Putative sensor histidine kinase/response regulator (PA14_20780) in Pseudomonas aeruginosa

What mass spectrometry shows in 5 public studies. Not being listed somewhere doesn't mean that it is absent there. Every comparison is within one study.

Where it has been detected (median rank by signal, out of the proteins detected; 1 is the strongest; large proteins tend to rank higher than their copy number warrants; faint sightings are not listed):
  cultured cells: rank 1400 of 2700 (4 studies, 1300 to 1500)

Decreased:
  nutrient-replete growth vs 48 h nitrogen starvation, in Pseudomonas aeruginosa UCBPP-PA14 cells in MOPS minimal medium: 6.3× (n=4)
  3 h vs 1 h of growth, in Pseudomonas aeruginosa PA14 liquid cultures: 1.6× (n=4)